**Zea mays Malonyl CoA-acyl carrier protein transacylase (LOC100283964)**

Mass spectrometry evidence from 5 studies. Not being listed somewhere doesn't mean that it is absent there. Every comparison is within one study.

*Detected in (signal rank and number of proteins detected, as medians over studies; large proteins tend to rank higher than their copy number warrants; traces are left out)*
- leaf: rank 720 of 1500 (3 studies, 270 to 1000)
- root: rank 880 of 2200 (1 study)

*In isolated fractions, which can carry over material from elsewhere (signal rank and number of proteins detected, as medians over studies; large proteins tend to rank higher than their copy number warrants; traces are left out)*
- leaf, depleted of abundant proteins: rank 570 of 2100 (1 study)

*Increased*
- water stress vs well-watered, in leaves of drought-sensitive popcorn inbred line L61 (Zea mays var. everta): 2.2× (n=3)

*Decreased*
- PEG osmotic stress vs control in sensitive line, in leaves of popcorn maize seedlings of the osmotic-sensitive inbred line 1877-3: 2.6× (n=3)